# GND1 6-phosphogluconate dehydrogenase, decarboxylating in Candida albicans

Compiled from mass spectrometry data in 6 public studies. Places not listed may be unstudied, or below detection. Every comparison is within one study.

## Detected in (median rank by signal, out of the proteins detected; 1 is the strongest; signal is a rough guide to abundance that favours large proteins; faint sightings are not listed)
- cultured cells; rank 16 of 3300 (3 studies, 14 to 85)
- bone marrow-derived macrophages (Mus musculus with Candida albicans); rank 95 of 9300 (1 study)

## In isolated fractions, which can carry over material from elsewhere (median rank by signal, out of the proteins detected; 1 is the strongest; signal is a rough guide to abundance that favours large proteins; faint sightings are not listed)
- biofilm, extracellular vesicles; rank 26 of 400 (1 study)
- cultured cells, mitochondria; rank 140 of 2000 (1 study)

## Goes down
- Candida albicans SC5314 cells; Spider medium vs YNB minimal medium: 2x (n=4)